Title: Cilk1 Serine/threonine-protein kinase ICK, Mus musculus [Q9JKV2]

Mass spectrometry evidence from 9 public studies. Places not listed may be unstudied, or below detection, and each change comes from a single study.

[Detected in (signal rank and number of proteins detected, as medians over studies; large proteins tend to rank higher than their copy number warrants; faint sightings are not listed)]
  tenocytes  #1600 of 6200 (1 study)
  brain endothelial cells  #1700 of 3000 (1 study)
  embryonic stem cells  #4400 of 6400 (3 studies, 4100 to 4700)
  lung  #6000 of 9700 (1 study)

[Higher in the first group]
  intestinal epithelial cells isolated from the colon of mice; wild-type Citrobacter rodentium infection vs uninfected: 1.3-fold (n=2)

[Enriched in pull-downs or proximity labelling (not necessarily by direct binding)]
  biotinylated proteins captured from hippocampal CA1 pyramidal neurons of mice; PSD95 intrabody-TurboID vs control TurboID, wild-type mice, 1 month: quantified only in WT 1m PSD95 (n=4)
  biotinylated proteins captured from hippocampal CA1 pyramidal neurons of mice; PSD95 intrabody-TurboID vs control TurboID, AppNL-G-F mice, 1 month: quantified only in APP 1m PSD95 (n=4)
  biotinylated proteins captured from hippocampal CA1 pyramidal neurons of mice; PSD95 intrabody-TurboID vs control TurboID, AppNL-G-F mice, 6 months: quantified only in APP 6m PSD95 (n=4)
  biotinylated proteins captured from hippocampal CA1 pyramidal neurons of mice; PSD95 intrabody-TurboID vs control TurboID: 3.3-fold (n=4)

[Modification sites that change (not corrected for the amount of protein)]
  Y159 phosphotyrosine (Q9JKV2): mouse NMuMG mammary epithelial cells stably expressing the indicated construct; Fgfr2 lacking exon 18 vs full-length Fgfr2: 4-fold lower (n=3)